## Smpdl3a, Cyclic GMP-AMP phosphodiesterase SMPDL3A in Mus musculus

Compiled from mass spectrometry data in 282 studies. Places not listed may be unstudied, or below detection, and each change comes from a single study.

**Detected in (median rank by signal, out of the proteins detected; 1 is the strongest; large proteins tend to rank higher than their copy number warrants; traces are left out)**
* seminal vesicle fluid — rank 75 of 530 (2 studies, 72 to 78)
* urine — rank 210 of 600 (6 studies, 82 to 260)
* intestinal epithelial cells — rank 920 of 7300 (1 study)
* bone marrow monocytes — rank 740 of 4100 (1 study)
* feces (microbial community with Mus musculus) — rank 330 of 750 (1 study)
* macrophages — rank 920 of 5500 (2 studies, 510 to 1300)
* bone marrow-derived macrophages (Mus musculus with Mycobacterium avium) — rank 580 of 2100 (1 study)
* preosteoclasts — rank 940 of 5600 (1 study)
* cerebrospinal fluid — rank 640 of 1900 (4 studies, 480 to 910)
* saliva — rank 770 of 2700 (1 study)
* AML cells — rank 1100 of 5600 (1 study)
* bone marrow-derived macrophages — rank 1000 of 3600 (13 studies, middle half 760 to 1900)
* kidney — rank 1200 of 5100 (26 studies, middle half 960 to 1700)
* colon epithelial cells — rank 1400 of 5800 (4 studies, 760 to 2700)
* peritoneal macrophages — rank 1500 of 6800 (1 study)
* kidney cortex — rank 770 of 1700 (1 study)
* colon — rank 1500 of 6100 (6 studies, 1200 to 2100)
* intestine — rank 1700 of 7600 (3 studies)
* cortical astrocytes — rank 1600 of 6500 (1 study)
* astrocytes — rank 1700 of 6800 (2 studies, 930 to 2500)
* cultured microglia — rank 1700 of 7000 (1 study)
* blood myeloid cells — rank 1600 of 6000 (1 study)
* spinal cord macrophages — rank 2000 of 8400 (1 study)
* aorta — rank 1500 of 4800 (1 study)
* liver endothelial cells — rank 1400 of 4100 (1 study)
* dorsal root ganglion macrophages — rank 930 of 1900 (1 study)
* cecum — rank 1400 of 4200 (1 study)
* pancreas — rank 1900 of 7400 (2 studies, 1900 to 2000)
* synovial fluid cells — rank 1200 of 3100 (1 study)
* lineage-negative bone marrow cells — rank 1400 of 4000 (1 study)
* blastocyst — rank 1500 of 4200 (1 study)
* induced regulatory T cells — rank 1500 of 3800 (1 study)
* bone marrow-derived dendritic cells (Mus musculus with Murine coronavirus) — rank 1300 of 2600 (1 study)
* distal colon — rank 2000 of 6000 (1 study)
* subcutaneous adipose tissue — rank 2100 of 6200 (2 studies, 1900 to 2300)
* bone marrow — rank 2100 of 6200 (3 studies, 1200 to 3200)
* soleus muscle — rank 1900 of 5000 (3 studies, 1600 to 3300)
* alveolar macrophages — rank 1700 of 4000 (1 study)
* bone marrow-derived dendritic cells — rank 1400 of 2600 (1 study)
* peritoneal exudate cells — rank 1900 of 4700 (1 study)
* jejunum — rank 2400 of 7600 (2 studies, 790 to 4000)
* cardiomyocytes — rank 2100 of 5800 (2 studies, 1900 to 2400)
* large intestine — rank 2400 of 7300 (1 study)
* rectus femoris muscle — rank 1500 of 2700 (1 study)
* visceral adipose tissue — rank 2300 of 6300 (2 studies)
* cerebral microvessels — rank 1400 of 2300 (1 study)
* MIN6 cells — rank 2600 of 8300 (1 study)
* hepatocytes — rank 2100 of 5300 (2 studies, 1800 to 2400)
* bone marrow neutrophils — rank 1900 of 4000 (3 studies, 620 to 2100)
* bone marrow inflammatory monocytes — rank 2400 of 6700 (1 study)
* immortalized bone marrow-derived macrophages — rank 1900 of 3900 (4 studies, 1600 to 2600)
* N9 microglia — rank 2400 of 6300 (1 study)
* gastric epithelial cells — rank 2000 of 4400 (1 study)
* ileum — rank 2400 of 6100 (1 study)
* kidney tubules — rank 2500 of 6100 (2 studies, 2100 to 2900)
* forearm bone — rank 2600 of 6400 (1 study)
* proximal colon — rank 2500 of 5900 (1 study)
* microglia — rank 2500 of 6000 (9 studies, middle half 2000 to 2700)
* small intestine epithelium — rank 2200 of 4200 (2 studies, 1900 to 2400)
* pancreatic islets — rank 2800 of 7200 (4 studies, 2500 to 3900)
* gonadal white adipocytes — rank 3000 of 7600 (1 study)
* γδT17 cells — rank 2700 of 6100 (1 study)
* spleen — rank 3100 of 8100 (7 studies, 1800 to 5100)
* femur — rank 2700 of 6200 (1 study)
* brain endothelial cells — rank 2600 of 5500 (3 studies, 2000 to 3000)
* osteoclasts — rank 2000 of 3400 (1 study)
* pelvis — rank 2700 of 6100 (1 study)
* colon epithelium (Mus musculus with Citrobacter rodentium) — rank 2800 of 6300 (1 study)
* cortical thymic epithelial cells — rank 1900 of 2900 (1 study)
* lung neutrophils — rank 2300 of 4200 (1 study)
* cortical cultures — rank 2300 of 4200 (1 study)
* forebrain — rank 3100 of 7600 (1 study)
* small intestine — rank 2800 of 6000 (2 studies, 2700 to 2900)
* B16 cells — rank 2700 of 5600 (1 study)
* tendon — rank 2200 of 3600 (1 study)
* gastrocnemius muscle — rank 2400 of 4100 (3 studies, 2200 to 2800)
* T cells — rank 2300 of 4000 (1 study)
* ovary — rank 3100 of 6900 (2 studies, 2300 to 3800)
* immortalized macrophages — rank 2600 of 4900 (1 study)
* colon (Mus musculus with Citrobacter rodentium) — rank 2600 of 4700 (1 study)
* left ventricle — rank 2700 of 5000 (2 studies, 2300 to 3100)
* liver sinusoidal endothelial cells — rank 3100 of 6500 (1 study)
* activated splenocytes — rank 2700 of 5000 (1 study)
* cortical cultures (Mus musculus with Human alphaherpesvirus 1) — rank 2500 of 4100 (1 study)
* embryonic fibroblasts — rank 3400 of 7600 (4 studies, 1600 to 4300)
* gonadal adipose tissue — rank 3200 of 6400 (1 study)
* liver — rank 3000 of 5700 (48 studies, middle half 2500 to 3700)
* brown adipose tissue — rank 2900 of 5300 (7 studies, 2000 to 3700)
* stomach — rank 3500 of 7700 (3 studies, 2600 to 5000)
* glomerulus — rank 2800 of 5000 (4 studies, 1700 to 3800)
* heart — rank 2800 of 4900 (9 studies, middle half 2600 to 3000)
* cortico-hippocampal neurons — rank 2500 of 3800 (1 study)
* submandibular gland — rank 2400 of 3600 (1 study)
* Y1 cells — rank 2400 of 3400 (1 study)
* lung — rank 3200 of 6300 (12 studies, middle half 2500 to 4300)
* muscle — rank 2400 of 3500 (1 study)
* skeletal muscle — rank 2800 of 4600 (3 studies, 2200 to 4100)
* lung tumor — rank 3100 of 5500 (1 study)
* quadriceps muscle — rank 2800 of 4700 (2 studies, 2400 to 3200)
* hematopoietic stem cells — rank 3000 of 5100 (2 studies, 810 to 5100)
* epididymal white adipose tissue — rank 2900 of 4800 (5 studies, 1400 to 4000)
* preMegE bone marrow progenitors — rank 2700 of 4200 (1 study)
* heart left ventricle — rank 3000 of 5100 (2 studies, 3000 to 3100)
* cerebellum — rank 3300 of 6000 (2 studies, 3300 to 3400)
* glomeruli — rank 4300 of 9700 (1 study)
* peritoneal mast cells — rank 3100 of 4700 (1 study)
* fibroblasts — rank 4000 of 7900 (1 study)
* neuroblastoma tumor — rank 4100 of 8200 (2 studies, 1400 to 6800)
* cortex — rank 3700 of 6700 (1 study)
* preCFU-E bone marrow progenitors — rank 3000 of 4400 (1 study)
* subcutaneous white adipose tissue — rank 3600 of 6100 (3 studies, 3400 to 4100)
* hippocampus — rank 3800 of 6800 (5 studies, 2500 to 4400)
* liver-recruited macrophages — rank 3200 of 4600 (1 study)
* blood progenitor cells — rank 4300 of 8300 (1 study)
* thoracic aorta — rank 4300 of 7900 (1 study)
* cerebral cortex — rank 4000 of 7100 (4 studies, 3500 to 5100)
* splenic red pulp macrophages — rank 3900 of 6400 (1 study)
* brain — rank 3900 of 6300 (6 studies, 3200 to 5100)
* kidney glomerulus — rank 4700 of 8800 (1 study)
* diaphragm — rank 4000 of 6100 (1 study)
* prefrontal cortex — rank 4000 of 6200 (1 study)
* adipose tissue — rank 4100 of 6500 (1 study)
* CD8+ T cells — rank 4300 of 6800 (4 studies, 4000 to 4400)
* cancer-associated fibroblasts — rank 3800 of 5500 (1 study)
* thymus — rank 4800 of 7900 (2 studies, 4700 to 4900)
* CD4+ T cells — rank 4400 of 6600 (4 studies, 2100 to 5100)
* dorsal root ganglion — rank 5100 of 8800 (2 studies)
* IMG microglial cells — rank 5600 of 8100 (1 study)

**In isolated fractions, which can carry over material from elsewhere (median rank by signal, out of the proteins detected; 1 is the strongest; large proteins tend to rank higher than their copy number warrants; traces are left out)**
* cancer-associated fibroblasts, culture medium — rank 580 of 3400 (1 study)
* bone marrow, membranes — rank 930 of 8500 (1 study)
* bone marrow-derived macrophages, phagosomes — rank 470 of 2100 (1 study)
* 8661 pancreatic cancer cells, culture medium — rank 530 of 2600 (1 study)
* kidney tubular epithelial cells, mitochondria — rank 390 of 1400 (1 study)
* bone marrow, cytoplasm — rank 1500 of 7300 (1 study)
* gonadal white adipocytes, culture medium — rank 2000 of 6900 (1 study)

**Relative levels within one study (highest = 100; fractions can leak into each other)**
* kidney 100, liver 21, brain 11
* lung 100, kidney 70
* cultured microglia 100, microglia 8
* kidney 100, liver 21, brain 14
* kidney 100, bone marrow 32, large intestine 30, liver 27, down to brain 11

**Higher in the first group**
* trametinib plus nintedanib (3 days) vs untreated, in secreted proteins in concentrated culture supernatant of mouse 9091 pancreatic cancer cells: 6.7× (n=3)
* trametinib plus nintedanib (7 days) vs untreated, in secreted proteins in concentrated culture supernatant of mouse 9091 pancreatic cancer cells: 8.8× (n=3)
* TLR9 ligand added vs none, in wild-type B cells stimulated with anti-IgM and anti-CD40, in splenic CD23+ B cells from mice, purified and stimulated in vitro: 2.2× (n=4)
* TLR9 ligand added vs none, in Rock1 knockout B cells stimulated with anti-IgM and anti-CD40, in splenic CD23+ B cells from mice, purified and stimulated in vitro: 2.3× (n=4)
* blastocyst vs full-grown oocyte, in blastocysts from C57BL/6J female x PWK/PhJ male mice, cultured in vitro from 8-cell embryos vs full-grown oocytes of C57BL/6J female mice: quantified only in Blastocyst (n=2)
* Dot1l knockout vs wild type, in mouse CD8 T cells activated and expanded in culture for 8 days: 2.1× (n=4)
* SGC-0946 vs DMSO, in mouse CD8 T cells activated and expanded in culture for 8 days: 1.9× (n=4)
* pexidartinib (PLX3397) microglia depletion vs untreated control, in cerebrospinal fluid of 3-month-old C57BL/6J mice: 1.9× (n=9)
* treated vs untreated, in distal colon of mice: 1.5× (n=8)
* 8 weeks high-fat diet vs 8 weeks regular chow, in epididymal visceral white adipose tissue of mice: 4.4× (n=5)
* 4 weeks high-fat diet then 4 weeks chow vs 8 weeks regular chow, in epididymal visceral white adipose tissue of mice: 6.4× (n=5)
* medium from Atg7 knockout adipocytes vs medium from wild type adipocytes, both on high-fat diet, in medium conditioned for 24 h by gonadal white adipose tissue adipocytes from high-fat-diet-fed mice: 3× (n=4)
* differentiated enterocyte-like state (Wnt inhibition with IWP-2) vs crypt-like state (Wnt stimulation with CHIR99021), in mini-gut organoids grown from mouse Lgr5+ intestinal stem cells in Matrigel: 9.3× (n=3)
* differentiated (Wnt inhibition, IWP-2) vs crypt-like (Wnt stimulation, CHIR99021), in mini-gut organoids grown in Matrigel from mouse Lgr5+ intestinal stem cells: 9.4× (n=3)
* Foxn1 overexpression vs GFP control, both in hypoxia, in cultured mouse keratinocytes co-cultured with dermal fibroblasts: 1.5×
* 4 weeks vs 1 week of age, in kidney of C57BL/6J mice: 1.5× (n=10)
* Slc6a6 (TauT) knockout vs wild type, in Lin-negative leukemia stem cells sorted from spleens of leukemic mice: 2.5× (n=5)
* beta-cell Vps41 knockout vs floxed control, in pancreatic islets of female mice: 2.2× (n=3)
* ERK inhibitor (24 h) vs DMSO, in primary myoblasts isolated from mouse gastrocnemius muscle and expanded in culture: 3.6× (n=3)
* imiquimod with vehicle gel vs vehicle gel only, in back skin of adult mice: 2.1× (n=6)
* female vs male, in aged mice, in tear fluid of C57BL/6 mice: 2.6× (n=9)

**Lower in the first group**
* GATA-2 -77 enhancer mutant vs wild type, in FACS-sorted blood progenitor cells from mice: 1.7× (n=3)
* LPS (48 h) vs unchallenged, mannose receptor knockout mice, in bronchoalveolar lavage fluid of mice: 2.6×
* CD3/CD28 activation for 24 h vs non-stimulated, empty vector, in primary CD4+ T cells from mice transduced with an empty vector: 1.8× (n=4)
* CD3/CD28 activation for 48 h vs non-stimulated, empty vector, in primary CD4+ T cells from mice transduced with an empty vector: 2.3× (n=4)
* CD3/CD28 stimulation for 48 h vs not stimulated, Foxk1 knockout, in CD8+ T cells from wild-type mice: 2.7× (n=4)
* Kdm5b knockout pool vs wild type, in immortalized adult-derived mouse microglial (IMG) cells: 2.1× (n=3)
* LPS (24 h) vs untreated, in wild type cells, in immortalized adult-derived mouse microglial (IMG) cells: 2.3× (n=3)
* LPS (6 h) vs untreated, in immortalized mouse macrophages (wild type): 3.6× (n=3)
* LPS (24 h) vs untreated, in immortalized mouse macrophages (wild type): 2.7× (n=3)
* LPS (6 h) vs untreated, in MARCKS knockout cells, in immortalized mouse macrophages with CRISPR MARCKS knockout: 2.1× (n=3)
* LPS (24 h) vs untreated, in MARCKS knockout cells, in immortalized mouse macrophages with CRISPR MARCKS knockout: 1.9× (n=3)
* unilateral ureteral obstruction vs sham operation, in kidney of adult mice: 2.9× (n=5)
* DEN-induced tumor vs saline-treated liver, in mitochondria isolated from liver of adult C3H/HeJ mice: 2.9× (n=8)
* hepatocyte Tsc1 knockout vs wild type, in livers of adult female mice after 24 h fasting: 1.4× (n=4)
* liver-specific Lonp1 knockout vs wild type, in liver of mice: 1.6× (n=3)
* Neisseria OMVs (50 µg/mL, 24 h) vs PBS, in mouse macrophages in culture: 1.6× (n=3)
* Ndufs4 knockout vs non-targeting control, in allograft tumors of mouse melanoma cells grown in C57BL/6 mice: 1.3× (n=4)
* monocytic MDSC vs TAM, in purified monocytic myeloid-derived suppressor cells differentiated ex vivo from bone marrow of C57BL/6 mice vs ex vivo differentiated bone marrow-derived myeloid cells of C57BL/6 mice cultured in B16F0-MCSF conditioned medium: 5× (n=3)
* CpG vs mock, in MutuDC dendritic cell line from mouse: 3.6× (n=3)
* bafilomycin A1 vs mock, in MutuDC dendritic cell line from mouse: 2.7× (n=3)
* BB94 vs DMSO, in conditioned medium of cultured pancreatic cancer cells derived from KPCP mouse tumors: 2× (n=3)
* siRNA knockdown vs negative control siRNA, in cultured NG2-positive pericytes from mouse skin: 2.1× (n=3)
* IFN-γ and LPS (24 h) vs untreated, in mouse RAW264.7 macrophage cell line: 2.3× (n=3, technical repeats)
* IL-1β and IL-23 (psoriatic) vs IL-7 alone (homeostatic), in in vitro-expanded IL-17-producing γδ T cells from mouse lymph nodes: 1.7× (n=12)

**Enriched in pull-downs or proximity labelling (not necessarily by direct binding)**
* LysoTag lysosome IP vs mock IP, wild-type VPS35, in anti-HA pull-downs from immortalized mouse embryonic fibroblasts: 8.9× (n=6)
* LysoTag (L+) lysosome IP vs control (L-) IP, in lysosome immunoprecipitates from liver of adult mice: 55× (n=3)

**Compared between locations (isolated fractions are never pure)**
* brain capillary fraction vs whole brain lysate, in Mus musculus: 3× higher (n=4)
* distal vs proximal colon epithelium, in Mus musculus: 1.9× higher (n=4)
* kidney vs brain, in Mus musculus: 8.6× higher (n=2)
* kidney vs brain, in Mus musculus: 7× higher (n=2)
* Lgr5-high cells vs Lgr5-low cells, in Mus musculus: 1.6× lower (n=12)
* liver vs brain, in Mus musculus: 1.5× higher (n=2)
* sorted mast cells vs total peritoneal exudate cells, in Mus musculus: 1.9× lower (n=6)
* epithelial cell-enriched fraction vs whole jejunum tissue, in Mus musculus: 2.1× higher (n=9)